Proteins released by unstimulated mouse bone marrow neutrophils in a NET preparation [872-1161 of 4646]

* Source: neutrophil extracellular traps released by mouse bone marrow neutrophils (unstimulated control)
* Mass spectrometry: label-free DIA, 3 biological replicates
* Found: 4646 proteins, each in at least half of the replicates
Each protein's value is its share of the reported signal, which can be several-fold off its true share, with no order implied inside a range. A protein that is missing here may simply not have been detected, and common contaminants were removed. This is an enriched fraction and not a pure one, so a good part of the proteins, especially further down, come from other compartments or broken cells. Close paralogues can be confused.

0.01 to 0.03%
* Abr – Active breakpoint cluster region-related protein
* Acap1 – Arf-GAP with coiled-coil, ANK repeat and PH domain-containing protein 1
* Actl6a – Actin-like protein 6A
* Actr1a/Actr1b – Alpha-centractin
* Add1 – Alpha-adducin
* Adrm1 – Proteasomal ubiquitin receptor ADRM1
* Aldoc/Aldoa – Fructose-bisphosphate aldolase C
* Amdhd2 – N-acetylglucosamine-6-phosphate deacetylase
* Anp32e – Acidic leucine-rich nuclear phosphoprotein 32 family member E
* Api5 – Apoptosis inhibitor 5
* Arap1 – Arf-GAP with Rho-GAP domain, ANK repeat and PH domain-containing protein 1
* Arhgap30 – Rho GTPase-activating protein 30
* Arl8a/Arl8b – ADP-ribosylation factor-like protein 8A
* Atp1a1 – Sodium/potassium-transporting ATPase subunit alpha-1
* Atp6v0d1 – V-type proton ATPase subunit d 1
* Bag6 – Large proline-rich protein BAG6
* Bub3 – Mitotic checkpoint protein BUB3
* Ca1 – Carbonic anhydrase 1
* Cbfb – Core-binding factor subunit beta
* Cbx1 – Chromobox protein homolog 1
* Clint1 – Clathrin interactor 1
* Copg1 – Coatomer subunit gamma-1
* Copg2 – Coatomer subunit gamma-2
* Cpq – Carboxypeptidase Q
* Cpsf6 – Cleavage and polyadenylation specificity factor subunit 6
* Crlf3 – Cytokine receptor-like factor 3
* Csnk2a1 – Casein kinase II subunit alpha
* Csnk2b – Casein kinase II subunit beta
* Ctse – Cathepsin E
* Cul3 – Cullin-3
* Dcps – m7GpppX diphosphatase
* Ddx19a – ATP-dependent RNA helicase DDX19A
* Dhfr – Dihydrofolate reductase
* Dnajc8 – DnaJ homolog subfamily C member 8
* Dnmt1 – DNA (cytosine-5)-methyltransferase 1
* Dnpep – Aspartyl aminopeptidase
* Eif2s3x/Eif2s3y – Eukaryotic translation initiation factor 2 subunit 3, X-linked
* Eif3d – Eukaryotic translation initiation factor 3 subunit D
* Eif3g – Eukaryotic translation initiation factor 3 subunit G
* Eif3i – Eukaryotic translation initiation factor 3 subunit I
* Eif5 – Eukaryotic translation initiation factor 5
* Eif6 – Eukaryotic translation initiation factor 6
* Elob – Elongin-B
* F13a1 – Coagulation factor XIII A chain
* Fabp5 – Fatty acid-binding protein 5
* Fgr – Tyrosine-protein kinase Fgr
* Fkbp5 – Peptidyl-prolyl cis-trans isomerase FKBP5
* Flii – Protein flightless-1 homolog
* Fnbp1 – Formin-binding protein 1
* Galk1 – Galactokinase
* Galm – Galactose mutarotase
* Ganab – Neutral alpha-glucosidase AB
* Gapvd1 – GTPase-activating protein and VPS9 domain-containing protein 1
* Get3 – ATPase GET3
* Glipr2 – Golgi-associated plant pathogenesis-related protein 1
* Glrx3 – Glutaredoxin-3
* Glud1 – Glutamate dehydrogenase 1, mitochondrial
* Gm2a – Ganglioside GM2 activator
* Gmps – GMP synthase [glutamine-hydrolyzing]
* Gnpda1 – Glucosamine-6-phosphate deaminase 1
* Got2 – Aspartate aminotransferase, mitochondrial
* Gpd1 – Glycerol-3-phosphate dehydrogenase [NAD(+)], cytoplasmic
* H2-D1 – H-2 class I histocompatibility antigen, D-B alpha chain
* Hmgb3 – High mobility group protein B3
* Hsd11b1 – 11-beta-hydroxysteroid dehydrogenase 1
* Hspa2 – Heat shock-related 70 kDa protein 2
* Ikzf1 – DNA-binding protein Ikaros
* Inpp5d – Phosphatidylinositol 3,4,5-trisphosphate 5-phosphatase 1
* Itih2 – Inter-alpha-trypsin inhibitor heavy chain H2
* Lcp2 – Lymphocyte cytosolic protein 2
* Lrrfip2 – Leucine-rich repeat flightless-interacting protein 2
* Lsm7 – U6 snRNA-associated Sm-like protein LSm7
* Luc7l2 – Putative RNA-binding protein Luc7-like 2
* Lyn – Tyrosine-protein kinase Lyn
* Lyz1 – Lysozyme C-1
* M6pr – Cation-dependent mannose-6-phosphate receptor
* Mad2l1 – Mitotic spindle assembly checkpoint protein MAD2A
* Manf – Mesencephalic astrocyte-derived neurotrophic factor
* Map2k1 – Dual specificity mitogen-activated protein kinase kinase 1
* Map2k3 – Dual specificity mitogen-activated protein kinase kinase 3
* Map3k3 – Mitogen-activated protein kinase kinase kinase 3
* Mapre1 – Microtubule-associated protein RP/EB family member 1
* Mat2a – S-adenosylmethionine synthase isoform type-2
* Mcm4 – DNA replication licensing factor MCM4
* Mob1a – MOB kinase activator 1A
* Napa – Alpha-soluble NSF attachment protein
* Nedd4 – E3 ubiquitin-protein ligase NEDD4
* Nsf – Vesicle-fusing ATPase
* Nt5c2 – Cytosolic purine 5'-nucleotidase
* Numa1 – Nuclear mitotic apparatus protein 1
* Pabpn1 – Polyadenylate-binding protein 2
* Pip4k2a – Phosphatidylinositol 5-phosphate 4-kinase type-2 alpha
* Pkn1 – Serine/threonine-protein kinase N1
* Plcb2 – 1-phosphatidylinositol 4,5-bisphosphate phosphodiesterase beta-2
* Plscr1 – Phospholipid scramblase 1
* Ppa1 – Inorganic pyrophosphatase
* Ppp2r1b – Serine/threonine-protein phosphatase 2A 65 kDa regulatory subunit A beta isoform
* Ppp6r1 – Serine/threonine-protein phosphatase 6 regulatory subunit 1
* Ppp6r3 – Serine/threonine-protein phosphatase 6 regulatory subunit 3
* Prkaa1 – 5'-AMP-activated protein kinase catalytic subunit alpha-1
* Prkaca/Prkacb – cAMP-dependent protein kinase catalytic subunit alpha
* Prkca/Prkcb – Protein kinase C alpha type
* Psmb3 – Proteasome subunit beta type-3
* Psmb5 – Proteasome subunit beta type-5
* Psmd12 – 26S proteasome non-ATPase regulatory subunit 12
* Psmd3 – 26S proteasome non-ATPase regulatory subunit 3
* Psmd9 – 26S proteasome non-ATPase regulatory subunit 9
* Ptpn7 – Tyrosine-protein phosphatase non-receptor type 7
* Ptpre – Receptor-type tyrosine-protein phosphatase epsilon
* Qsox1 – Sulfhydryl oxidase 1
* Rab2a – Ras-related protein Rab-2A
* Rab3d – Ras-related protein Rab-3D
* Rbm14 – RNA-binding protein 14
* Rbm39 – RNA-binding protein 39
* Rbmxl1 – RNA binding motif protein, X-linked-like-1
* Ripor2 – Rho family-interacting cell polarization regulator 2
* Rpl13a – Large ribosomal subunit protein uL13
* Rpl36a – Large ribosomal subunit protein eL42
* Rprd1b – Regulation of nuclear pre-mRNA domain-containing protein 1B
* Rps17 – Small ribosomal subunit protein eS17
* Rps23 – Small ribosomal subunit protein uS12
* Safb – Scaffold attachment factor B1
* Sec23a – Protein transport protein Sec23A
* Sf3a2 – Splicing factor 3A subunit 2
* Shmt1 – Serine hydroxymethyltransferase, cytosolic
* Smap2 – Stromal membrane-associated protein 2
* Smc3 – Structural maintenance of chromosomes protein 3
* Snrnp40 – U5 small nuclear ribonucleoprotein 40 kDa protein
* Snu13 – NHP2-like protein 1
* Snx12 – Sorting nexin-12
* Snx27 – Sorting nexin-27
* Snx3 – Sorting nexin-3
* Sp100 – Nuclear autoantigen Sp-100
* Srrm2 – Serine/arginine repetitive matrix protein 2
* Ssb – Lupus La protein homolog
* Ssrp1 – FACT complex subunit SSRP1
* Stk3/Stk4 – Serine/threonine-protein kinase 3
* Sugt1 – Protein SGT1 homolog
* Sumo1 – Small ubiquitin-related modifier 1
* Sun2 – SUN domain-containing protein 2
* Syne1 – Nesprin-1
* Tcn2 – Transcobalamin-2
* Tmpo – Lamina-associated polypeptide 2, isoforms alpha/zeta
* Tnfaip8 – Tumor necrosis factor alpha-induced protein 8
* Tpd52 – Tumor protein D52
* Trappc3 – Trafficking protein particle complex subunit 3
* Uba2 – SUMO-activating enzyme subunit 2
* Uba7 – Ubiquitin-like modifier-activating enzyme 7
* Uchl5 – Ubiquitin carboxyl-terminal hydrolase isozyme L5
* Vamp8 – Vesicle-associated membrane protein 8
* Vwa5a – von Willebrand factor A domain-containing protein 5A
* Xpnpep1 – Xaa-Pro aminopeptidase 1

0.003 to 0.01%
* 1600014C10Rik – RIKEN cDNA 1600014C10 gene
* Acap2 – Arf-GAP with coiled-coil, ANK repeat and PH domain-containing protein 2
* Acin1 – Apoptotic chromatin condensation inducer in the nucleus
* Ankrd44 – Serine/threonine-protein phosphatase 6 regulatory ankyrin repeat subunit B
* Ap1g1 – AP-1 complex subunit gamma-1
* Ap2s1 – AP-2 complex subunit sigma
* Asl – Argininosuccinate lyase
* Bcat2 – Branched-chain-amino-acid aminotransferase, mitochondrial
* Brk1 – Protein BRICK1
* Btf3l4 – Transcription factor BTF3 homolog 4
* Cad – Multifunctional protein CAD
* Casp3 – Caspase-3
* Cdk2 – Cyclin-dependent kinase 2
* Cdkn1b – Cyclin-dependent kinase inhibitor 1B
* Chmp1a – Charged multivesicular body protein 1a
* Cmtr1 – Cap-specific mRNA (nucleoside-2'-O-)-methyltransferase 1
* Csrp1 – Cysteine and glycine-rich protein 1
* Ddx1 – ATP-dependent RNA helicase DDX1
* Dpy30 – Protein dpy-30 homolog
* Drap1 – Dr1-associated corepressor
* Dync1i2 – Cytoplasmic dynein 1 intermediate chain 2
* Eftud2 – 116 kDa U5 small nuclear ribonucleoprotein component
* Eif3l – Eukaryotic translation initiation factor 3 subunit L
* Eif3m – Eukaryotic translation initiation factor 3 subunit M
* Elmo1 – Engulfment and cell motility protein 1
* Flot1 – Flotillin-1
* Gabpa – GA-binding protein alpha chain
* Gclm – Glutamate--cysteine ligase regulatory subunit
* Gfpt1 – Glutamine--fructose-6-phosphate aminotransferase [isomerizing] 1
* Glb1 – Beta-galactosidase
* Grhpr – Glyoxylate reductase/hydroxypyruvate reductase
* Gripap1 – GRIP1-associated protein 1
* Gsdme – Gasdermin-E
* Gtpbp1 – GTP-binding protein 1
* H1-0 – Histone H1.0
* Hars1 – Histidine--tRNA ligase, cytoplasmic
* Hcfc1 – Host cell factor 1
* Hnmt – Histamine N-methyltransferase
* Hnrnpr – Heterogeneous nuclear ribonucleoprotein R
* Hspa14 – Heat shock 70 kDa protein 14
* Hspa4l – Heat shock 70 kDa protein 4L
* Il1r2 – Interleukin-1 receptor type 2
* Il1rn – Interleukin-1 receptor antagonist protein
* Impdh2 – Inosine-5'-monophosphate dehydrogenase 2
* Insrr – Insulin receptor-related protein
* Ipcef1 – Interactor protein for cytohesin exchange factors 1
* Ipo7 – Importin-7
* Isoc1 – Isochorismatase domain-containing protein 1
* Kif5b – Kinesin-1 heavy chain
* Lrrc47 – Leucine-rich repeat-containing protein 47
* Lsm6 – U6 snRNA-associated Sm-like protein LSm6
* Lypla1 – Acyl-protein thioesterase 1
* Map4 – Microtubule-associated protein 4
* Mcts1 – Malignant T-cell-amplified sequence 1
* Mob3a – MOB kinase activator 3A
* Mug1 – Murinoglobulin-1
* Myo18a – Unconventional myosin-XVIIIa
* Nans – N-acetylneuraminate-9-phosphate synthase
* Ncbp2 – Nuclear cap-binding protein subunit 2
* Nhlrc2 – NHL repeat-containing protein 2
* Nmt1 – Glycylpeptide N-tetradecanoyltransferase 1
* Nudc – Nuclear migration protein nudC
* Nudt21 – Cleavage and polyadenylation specificity factor subunit 5
* P10404 – MLV-related proviral Env polyprotein
* Paics – Bifunctional phosphoribosylaminoimidazole carboxylase/phosphoribosylaminoimidazole succinocarboxamide synthetase
* Pak1 – Serine/threonine-protein kinase PAK 1
* Palm – Paralemmin-1
* Pcmt1 – Protein-L-isoaspartate(D-aspartate) O-methyltransferase
* Pcnp – PEST proteolytic signal-containing nuclear protein
* Pdcl3 – Phosducin-like protein 3
* Pdia4 – Protein disulfide-isomerase A4
* Pdlim2 – PDZ and LIM domain protein 2
* Pfdn1 – Prefoldin subunit 1
* Pfkl – ATP-dependent 6-phosphofructokinase, liver type
* Phospho1 – Phosphoethanolamine/phosphocholine phosphatase
* Pik3c3 – Phosphatidylinositol 3-kinase catalytic subunit type 3
* Plcb3 – 1-phosphatidylinositol 4,5-bisphosphate phosphodiesterase beta-3
* Pld4 – 5'-3' exonuclease PLD4
* Plpbp – Pyridoxal phosphate homeostasis protein
* Ppih – Peptidyl-prolyl cis-trans isomerase H
* Ppp4c – Serine/threonine-protein phosphatase 4 catalytic subunit
* Prkar1a – cAMP-dependent protein kinase type I-alpha regulatory subunit
* Prkar2b – cAMP-dependent protein kinase type II-beta regulatory subunit
* Prkcsh – Glucosidase 2 subunit beta
* Prpf8 – Pre-mRNA-processing-splicing factor 8
* Psat1 – Phosphoserine aminotransferase
* Psmd5 – 26S proteasome non-ATPase regulatory subunit 5
* Pspc1 – Paraspeckle component 1
* Ptpn11 – Tyrosine-protein phosphatase non-receptor type 11
* Pwp1 – Periodic tryptophan protein 1 homolog
* Pycr3 – Pyrroline-5-carboxylate reductase 3
* Pygb – Glycogen phosphorylase, brain form
* Qars1 – Glutamine--tRNA ligase
* QNG1 – Queuosine 5'-phosphate N-glycosylase/hydrolase
* Rab27b/Rab27a – Ras-related protein Rab-27B
* Rab8b – Ras-related protein Rab-8B
* Rad21 – Double-strand-break repair protein rad21 homolog
* Rbbp7 – Histone-binding protein RBBP7
* Rgs14 – Regulator of G-protein signaling 14
* Rgs19 – Regulator of G-protein signaling 19
* Rpl21 – Large ribosomal subunit protein eL21
* Rps26 – Small ribosomal subunit protein eS26
* Sae1 – SUMO-activating enzyme subunit 1
* Sbds – Ribosome maturation protein SBDS
* Scfd1 – Sec1 family domain-containing protein 1
* Sec23b – Protein transport protein Sec23B
* Sec31a – Protein transport protein Sec31A
* Sephs2 – Selenide, water dikinase 2
* Serpinc1 – Antithrombin-III
* Sh3bp1 – SH3 domain-binding protein 1
* Sh3gl1 – Endophilin-A2
* Sipa1 – Signal-induced proliferation-associated protein 1
* Sirpa – Tyrosine-protein phosphatase non-receptor type substrate 1
* Smarca5 – SWI/SNF-related matrix-associated actin-dependent regulator of chromatin subfamily A member 5
* Smc4 – Structural maintenance of chromosomes protein 4
* Sms – Spermine synthase
* Snrnp200 – U5 small nuclear ribonucleoprotein 200 kDa helicase
* Snrpc – U1 small nuclear ribonucleoprotein C
* Snx2 – Sorting nexin-2
* Spn – Leukosialin
* Srsf10 – Serine/arginine-rich splicing factor 10
* Ssu72 – RNA polymerase II subunit A C-terminal domain phosphatase SSU72
* Stat3 – Signal transducer and activator of transcription 3
* Stat5a/Stat5b – Signal transducer and activator of transcription 5A
* Supt16h – FACT complex subunit SPT16
* Svil – Supervillin
* Tnpo1 – Transportin-1
* Tnpo3 – Transportin-3
* Tpd52l2 – Tumor protein D54
* Tra2a – Transformer-2 protein homolog alpha
* Uggt1 – UDP-glucose:glycoprotein glucosyltransferase 1
* Usp39 – Ubiquitin carboxyl-terminal hydrolase 39
* Usp9x – Ubiquitin carboxyl-terminal hydrolase 9X
* Vps25 – Vacuolar protein-sorting-associated protein 25
* Vps4b – Vacuolar protein sorting-associated protein 4B
* Vrk1 – Serine/threonine-protein kinase VRK1
* Wars1 – Tryptophan--tRNA ligase, cytoplasmic
* Wnk1 – Serine/threonine-protein kinase WNK1